# Toxoplasma gondii Dihydrolipoamide acetyltransferase component of pyruvate dehydrogenase complex (TGGT1_319920)

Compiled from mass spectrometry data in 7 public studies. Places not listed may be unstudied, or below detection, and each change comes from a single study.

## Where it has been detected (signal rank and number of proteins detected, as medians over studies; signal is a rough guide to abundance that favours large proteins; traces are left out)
• cultured cells  #230 of 2600 (1 study)
• tachyzoites  #310 of 4400 (3 studies, 240 to 330)

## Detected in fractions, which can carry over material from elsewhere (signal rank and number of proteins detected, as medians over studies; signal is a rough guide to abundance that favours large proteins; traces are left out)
• tachyzoites, vesicle-depleted supernatant  #81 of 510 (1 study)
• tachyzoites, cytoskeleton  #130 of 980 (1 study)
• tachyzoites, exosomes  #81 of 320 (1 study)

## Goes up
• cultured human cells | Toxoplasma gondii infection vs uninfected | quantified only in infected (n=6)